Title: Protein content of human MOLT-4 T-cell acute lymphoblastic leukemia cells (rows 1–228 of 5025)

MOLT-4 is a suspension cell line from human T-cell acute lymphoblastic leukemia. Here the cells were treated for 1 or 4 hours with either a DMSO vehicle or KI-CDK9d-32, a degrader that destroys cyclin-dependent kinase 9 (CDK9). CDK9 is the kinase of the P-TEFb complex that releases paused RNA polymerase II into productive elongation, and MYC depends on it. This page pools all of those conditions into one view of what the cells contain.

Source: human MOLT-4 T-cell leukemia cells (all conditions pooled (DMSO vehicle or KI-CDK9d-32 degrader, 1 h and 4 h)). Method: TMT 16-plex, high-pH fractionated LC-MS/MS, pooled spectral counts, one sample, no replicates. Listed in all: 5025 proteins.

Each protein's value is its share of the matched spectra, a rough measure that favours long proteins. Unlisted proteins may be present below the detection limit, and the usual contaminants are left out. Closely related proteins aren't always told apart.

rank,gene,accession,name,share (%)
1,ACTG1,P63261,"Actin, cytoplasmic 2",0.6
2,TUBB,P07437,Tubulin beta chain,0.56
3,HSP90AB1,P08238,Heat shock protein HSP 90-beta,0.42
4,MYH9,P35579,Myosin-9,0.4
5,GAPDH,P04406,Glyceraldehyde-3-phosphate dehydrogenase,0.37
6,HSP90AA1,P07900,Heat shock protein HSP 90-alpha,0.36
7,HSPA8,P11142,Heat shock cognate 71 kDa protein,0.35
8,PRKDC,P78527,DNA-dependent protein kinase catalytic subunit,0.34
9,H2BC14,Q99879,Histone H2B type 1-M,0.32
10,HNRNPM,P52272,Heterogeneous nuclear ribonucleoprotein M,0.31
11,EEF2,P13639,Elongation factor 2,0.28
12,HSPD1,P10809,"60 kDa heat shock protein, mitochondrial",0.26
13,EEF1A1,P68104,Elongation factor 1-alpha 1,0.26
14,MSN,P26038,Moesin,0.26
15,TLN1,Q9Y490,Talin-1,0.25
16,ENO1,P06733,Alpha-enolase,0.25
17,VIM,P08670,Vimentin,0.25
18,PPIA,P62937,Peptidyl-prolyl cis-trans isomerase A,0.24
19,DYNC1H1,Q14204,Cytoplasmic dynein 1 heavy chain 1,0.24
20,PCNA,P12004,Proliferating cell nuclear antigen,0.22
21,PGK1,P00558,Phosphoglycerate kinase 1,0.22
22,HNRNPA2B1,P22626,Heterogeneous nuclear ribonucleoproteins A2/B1,0.22
23,HNRNPK,P61978,Heterogeneous nuclear ribonucleoprotein K,0.2
24,ATP5F1B,P06576,"ATP synthase F(1) complex subunit beta, mitochondrial",0.19
25,STMN1,P16949,Stathmin,0.19
26,TUBA1C,Q9BQE3,Tubulin alpha-1C chain,0.19
27,ATP5F1A,P25705,"ATP synthase F(1) complex subunit alpha, mitochondrial",0.19
28,LCP1,P13796,Plastin-2,0.18
29,FASN,P49327,Fatty acid synthase,0.18
30,NCL,P19338,Nucleolin,0.18
31,CCT2,P78371,T-complex protein 1 subunit beta,0.18
32,SPTBN1,Q01082,"Spectrin beta chain, non-erythrocytic 1",0.18
33,EIF3A,Q14152,Eukaryotic translation initiation factor 3 subunit A,0.17
34,HNRNPU,Q00839,Heterogeneous nuclear ribonucleoprotein U,0.17
35,YWHAZ,P63104,14-3-3 protein zeta/delta,0.17
36,CCT5,P48643,T-complex protein 1 subunit epsilon,0.16
37,VCP,P55072,Transitional endoplasmic reticulum ATPase,0.16
38,HSPA9,P38646,"Stress-70 protein, mitochondrial",0.16
39,TPR,P12270,Nucleoprotein TPR,0.16
40,PKM,P14618,Pyruvate kinase PKM,0.16
41,CLTC,Q00610,Clathrin heavy chain 1,0.15
42,SMC1A,Q14683,Structural maintenance of chromosomes protein 1A,0.15
43,HNRNPA1,P09651,Heterogeneous nuclear ribonucleoprotein A1,0.15
44,DDX5,P17844,Probable ATP-dependent RNA helicase DDX5,0.15
45,NONO,Q15233,Non-POU domain-containing octamer-binding protein,0.15
46,TRIM28,Q13263,Transcription intermediary factor 1-beta,0.15
47,FLNA,P21333,Filamin-A,0.15
48,CCT3,P49368,T-complex protein 1 subunit gamma,0.15
49,STIP1,P31948,Stress-induced-phosphoprotein 1,0.15
50,SMC3,Q9UQE7,Structural maintenance of chromosomes protein 3,0.14
51,CCT7,Q99832,T-complex protein 1 subunit eta,0.14
52,LRPPRC,P42704,"Leucine-rich PPR motif-containing protein, mitochondrial",0.14
53,TCP1,P17987,T-complex protein 1 subunit alpha,0.14
54,MCM2,P49736,DNA replication licensing factor MCM2,0.14
55,PFN1,P07737,Profilin-1,0.14
56,ACLY,P53396,ATP-citrate synthase,0.14
57,SPTAN1,Q13813,"Spectrin alpha chain, non-erythrocytic 1",0.14
58,CCT4,P50991,T-complex protein 1 subunit delta,0.14
59,UBA1,P22314,Ubiquitin-like modifier-activating enzyme 1,0.14
60,ADA,P00813,Adenosine deaminase,0.14
61,CCT8,P50990,T-complex protein 1 subunit theta,0.13
62,MTHFD1,P11586,"C-1-tetrahydrofolate synthase, cytoplasmic",0.13
63,NPM1,P06748,Nucleophosmin,0.13
64,MCM3,P25205,DNA replication licensing factor MCM3,0.13
65,KHSRP,Q92945,Far upstream element-binding protein 2,0.13
66,NASP,P49321,Nuclear autoantigenic sperm protein,0.13
67,XRCC5,P13010,X-ray repair cross-complementing protein 5,0.13
68,PRPF8,Q6P2Q9,Pre-mRNA-processing-splicing factor 8,0.13
69,MYH10,P35580,Myosin-10,0.13
70,ALDOA,P04075,Fructose-bisphosphate aldolase A,0.13
71,RBMX,P38159,"RNA-binding motif protein, X chromosome",0.13
72,HSPA4,P34932,Heat shock 70 kDa protein 4,0.13
73,MCM7,P33993,DNA replication licensing factor MCM7,0.13
74,SND1,Q7KZF4,Staphylococcal nuclease domain-containing protein 1,0.13
75,H4C1,P62805,Histone H4,0.13
76,DHX9,Q08211,ATP-dependent RNA helicase A,0.13
77,AARS1,P49588,"Alanine--tRNA ligase, cytoplasmic",0.13
78,LMNB1,P20700,Lamin-B1,0.13
79,HSP90B1,P14625,Endoplasmin,0.13
80,CHD4,Q14839,Chromodomain-helicase-DNA-binding protein 4,0.13
81,SRRM2,Q9UQ35,Serine/arginine repetitive matrix protein 2,0.12
82,DHX15,O43143,ATP-dependent RNA helicase DHX15,0.12
83,SFPQ,P23246,"Splicing factor, proline- and glutamine-rich",0.12
84,EIF4A1,P60842,Eukaryotic initiation factor 4A-I,0.12
85,ILF3,Q12906,Interleukin enhancer-binding factor 3,0.12
86,TMPO,P42166,"Lamina-associated polypeptide 2, isoform alpha",0.12
87,ATIC,P31939,Bifunctional purine biosynthesis protein ATIC,0.12
88,FLNB,O75369,Filamin-B,0.12
89,SNRNP200,O75643,U5 small nuclear ribonucleoprotein 200 kDa helicase,0.12
90,EZR,P15311,Ezrin,0.12
91,MCM4,P33991,DNA replication licensing factor MCM4,0.12
92,CFL1,P23528,Cofilin-1,0.11
93,HSPA5,P11021,Endoplasmic reticulum chaperone BiP,0.11
94,CCT6A,P40227,T-complex protein 1 subunit zeta,0.11
95,XRCC6,P12956,X-ray repair cross-complementing protein 6,0.11
96,PABPC1,P11940,Polyadenylate-binding protein 1,0.11
97,YWHAE,P62258,14-3-3 protein epsilon,0.11
98,RANBP2,P49792,E3 SUMO-protein ligase RanBP2,0.11
99,IPO5,O00410,Importin-5,0.11
100,FUBP1,Q96AE4,Far upstream element-binding protein 1,0.11
101,MCM5,P33992,DNA replication licensing factor MCM5,0.11
102,TKT,P29401,Transketolase,0.11
103,PA2G4,Q9UQ80,Proliferation-associated protein 2G4,0.11
104,GART,P22102,Trifunctional purine biosynthetic protein adenosine-3,0.11
105,PAICS,P22234,Bifunctional phosphoribosylaminoimidazole carboxylase/phosphoribosylaminoimidazole succinocarboxamide synthetase,0.11
106,HMGB2,P26583,High mobility group protein B2,0.1
107,DNMT1,P26358,DNA (cytosine-5)-methyltransferase 1,0.1
108,DIAPH1,O60610,Protein diaphanous homolog 1,0.1
109,PDIA4,P13667,Protein disulfide-isomerase A4,0.1
110,FABP5,Q01469,Fatty acid-binding protein 5,0.1
111,ANXA1,P04083,Annexin A1,0.1
112,EPRS1,P07814,Bifunctional glutamate/proline--tRNA ligase,0.1
113,CORO1A,P31146,Coronin-1A,0.1
114,EIF4G1,Q04637,Eukaryotic translation initiation factor 4 gamma 1,0.1
115,HNRNPL,P14866,Heterogeneous nuclear ribonucleoprotein L,0.099
116,LDHB,P07195,L-lactate dehydrogenase B chain,0.099
117,SYNCRIP,O60506,Heterogeneous nuclear ribonucleoprotein Q,0.099
118,SMC2,O95347,Structural maintenance of chromosomes protein 2,0.099
119,HUWE1,Q7Z6Z7,E3 ubiquitin-protein ligase HUWE1,0.099
120,HNRNPUL2,Q1KMD3,Heterogeneous nuclear ribonucleoprotein U-like protein 2,0.098
121,SF3B1,O75533,Splicing factor 3B subunit 1,0.097
122,EIF4B,P23588,Eukaryotic translation initiation factor 4B,0.097
123,SF3B2,Q13435,Splicing factor 3B subunit 2,0.097
124,HNRNPC,P07910,Heterogeneous nuclear ribonucleoproteins C1/C2,0.096
125,PHGDH,O43175,D-3-phosphoglycerate dehydrogenase,0.095
126,HNRNPD,Q14103,Heterogeneous nuclear ribonucleoprotein D0,0.095
127,MCM6,Q14566,DNA replication licensing factor MCM6,0.094
128,PRDX1,Q06830,Peroxiredoxin-1,0.094
129,CALR,P27797,Calreticulin,0.094
130,IDH2,P48735,"Isocitrate dehydrogenase [NADP], mitochondrial",0.094
131,MATR3,P43243,Matrin-3,0.094
132,PPP2R1A,P30153,Serine/threonine-protein phosphatase 2A 65 kDa regulatory subunit A alpha isoform,0.092
133,PCBP1,Q15365,Poly(rC)-binding protein 1,0.092
134,HSPH1,Q92598,Heat shock protein 105 kDa,0.092
135,AHCY,P23526,Adenosylhomocysteinase,0.091
136,PDIA3,P30101,Protein disulfide-isomerase A3,0.09
137,P4HB,P07237,Protein disulfide-isomerase,0.09
138,CAD,P27708,Multifunctional protein CAD,0.09
139,TPI1,P60174,Triosephosphate isomerase,0.09
140,SMARCA5,O60264,SWI/SNF-related matrix-associated actin-dependent regulator of chromatin subfamily A member 5,0.089
141,HCFC1,P51610,Host cell factor 1,0.089
142,RPS3A,P61247,Small ribosomal subunit protein eS1,0.089
143,RPL4,P36578,Large ribosomal subunit protein uL4,0.089
144,IQGAP1,P46940,Ras GTPase-activating-like protein IQGAP1,0.089
145,HNRNPH1,P31943,Heterogeneous nuclear ribonucleoprotein H,0.088
146,PGAM1,P18669,Phosphoglycerate mutase 1,0.088
147,RPL3,P39023,Large ribosomal subunit protein uL3,0.088
148,PARP1,P09874,Poly [ADP-ribose] polymerase 1,0.087
149,CKAP5,Q14008,Cytoskeleton-associated protein 5,0.087
150,TOP1,P11387,DNA topoisomerase 1,0.087
151,MDH2,P40926,"Malate dehydrogenase, mitochondrial",0.087
152,CAND1,Q86VP6,Cullin-associated NEDD8-dissociated protein 1,0.087
153,SF3B3,Q15393,Splicing factor 3B subunit 3,0.086
154,GARS1,P41250,Glycine--tRNA ligase,0.085
155,SHMT2,P34897,"Serine hydroxymethyltransferase, mitochondrial",0.085
156,RCC2,Q9P258,Protein RCC2,0.085
157,FKBP4,Q02790,Peptidyl-prolyl cis-trans isomerase FKBP4,0.084
158,RPL5,P46777,Large ribosomal subunit protein uL18,0.083
159,NUP93,Q8N1F7,Nuclear pore complex protein Nup93,0.083
160,WDR1,O75083,WD repeat-containing protein 1,0.082
161,UHRF1,Q96T88,E3 ubiquitin-protein ligase UHRF1,0.082
162,DDX46,Q7L014,Probable ATP-dependent RNA helicase DDX46,0.081
163,RUVBL2,Q9Y230,RuvB-like 2,0.081
164,HNRNPF,P52597,Heterogeneous nuclear ribonucleoprotein F,0.081
165,KPNB1,Q14974,Importin subunit beta-1,0.08
166,SMC4,Q9NTJ3,Structural maintenance of chromosomes protein 4,0.08
167,GMPS,P49915,GMP synthase [glutamine-hydrolyzing],0.079
168,NPEPPS,P55786,Puromycin-sensitive aminopeptidase,0.079
169,DUT,P33316,"Deoxyuridine 5'-triphosphate nucleotidohydrolase, mitochondrial",0.079
170,SRSF1,Q07955,Serine/arginine-rich splicing factor 1,0.079
171,LDHA,P00338,L-lactate dehydrogenase A chain,0.079
172,RACK1,P63244,Small ribosomal subunit protein RACK1,0.078
173,GDI2,P50395,Rab GDP dissociation inhibitor beta,0.078
174,NAA15,Q9BXJ9,"N-alpha-acetyltransferase 15, NatA auxiliary subunit",0.078
175,YARS1,P54577,"Tyrosine--tRNA ligase, cytoplasmic",0.078
176,COPA,P53621,Coatomer subunit alpha,0.078
177,GTF2I,P78347,General transcription factor II-I,0.078
178,TAGLN2,P37802,Transgelin-2,0.077
179,H1-2,P16403,Histone H1.2,0.077
180,CALM1,P0DP23,Calmodulin-1,0.077
181,EFTUD2,Q15029,116 kDa U5 small nuclear ribonucleoprotein component,0.077
182,KTN1,Q86UP2,Kinectin,0.077
183,IMMT,Q16891,MICOS complex subunit MIC60,0.076
184,NAP1L1,P55209,Nucleosome assembly protein 1-like 1,0.076
185,PDCD6IP,Q8WUM4,Programmed cell death 6-interacting protein,0.076
186,LARS1,Q9P2J5,"Leucine--tRNA ligase, cytoplasmic",0.076
187,THRAP3,Q9Y2W1,Thyroid hormone receptor-associated protein 3,0.076
188,RPS10,P46783,Small ribosomal subunit protein eS10,0.076
189,TCEA1,P23193,Transcription elongation factor A protein 1,0.075
190,GPI,P06744,Glucose-6-phosphate isomerase,0.074
191,DCTN1,Q14203,Dynactin subunit 1,0.074
192,GSTP1,P09211,Glutathione S-transferase P,0.074
193,RUVBL1,Q9Y265,RuvB-like 1,0.073
194,DDX1,Q92499,ATP-dependent RNA helicase DDX1,0.073
195,EEF1D,P29692,Elongation factor 1-delta,0.073
196,RNF213,Q63HN8,E3 ubiquitin-protein ligase RNF213,0.073
197,ADAR,P55265,Double-stranded RNA-specific adenosine deaminase,0.073
198,DDX3X,O00571,ATP-dependent RNA helicase DDX3X,0.073
199,ACACA,Q13085,Acetyl-CoA carboxylase 1,0.073
200,PUF60,Q9UHX1,Poly(U)-binding-splicing factor PUF60,0.073
201,HNRNPAB,Q99729,Heterogeneous nuclear ribonucleoprotein A/B,0.073
202,KIF5B,P33176,Kinesin-1 heavy chain,0.073
203,PSMC3,P17980,26S proteasome regulatory subunit 6A,0.073
204,GOT2,P00505,"Aspartate aminotransferase, mitochondrial",0.072
205,DDX17,Q92841,Probable ATP-dependent RNA helicase DDX17,0.072
206,PRPF6,O94906,Pre-mRNA-processing factor 6,0.072
207,PFKP,Q01813,"ATP-dependent 6-phosphofructokinase, platelet type",0.071
208,HNRNPUL1,Q9BUJ2,Heterogeneous nuclear ribonucleoprotein U-like protein 1,0.071
209,YWHAQ,P27348,14-3-3 protein theta,0.071
210,HNRNPA3,P51991,Heterogeneous nuclear ribonucleoprotein A3,0.071
211,SUPT16H,Q9Y5B9,FACT complex subunit SPT16,0.07
212,MSH6,P52701,DNA mismatch repair protein Msh6,0.07
213,CAP1,Q01518,Adenylyl cyclase-associated protein 1,0.07
214,SMARCC1,Q92922,SWI/SNF complex subunit SMARCC1,0.07
215,DPYSL2,Q16555,Dihydropyrimidinase-related protein 2,0.07
216,RPS3,P23396,Small ribosomal subunit protein uS3,0.07
217,OXCT1,P55809,"Succinyl-CoA:3-ketoacid coenzyme A transferase 1, mitochondrial",0.07
218,GCN1,Q92616,Stalled ribosome sensor GCN1,0.069
219,RPS19,P39019,Small ribosomal subunit protein eS19,0.068
220,CSE1L,P55060,Exportin-2,0.068
221,EEF1G,P26641,Elongation factor 1-gamma,0.068
222,DDB1,Q16531,DNA damage-binding protein 1,0.068
223,PSMA1,P25786,Proteasome subunit alpha type-1,0.068
224,HSPE1,P61604,"10 kDa heat shock protein, mitochondrial",0.068
225,SRRT,Q9BXP5,Serrate RNA effector molecule homolog,0.068
226,PCM1,Q15154,Pericentriolar material 1 protein,0.067
227,TARS1,P26639,"Threonine--tRNA ligase 1, cytoplasmic",0.067
228,PHB1,P35232,Prohibitin 1,0.067

The most frequently detected proteins are cytoskeletal components, chaperones, glycolytic enzymes, translation factors and hnRNPs, with the leukocyte actin-bundler plastin-2 (LCP1), stathmin and PCNA reflecting a proliferating lymphoid cell. Because abundance is estimated from spectral counts, very large proteins such as DNA-PKcs (PRKDC) and cytoplasmic dynein heavy chain rank higher than their molar amounts would suggest.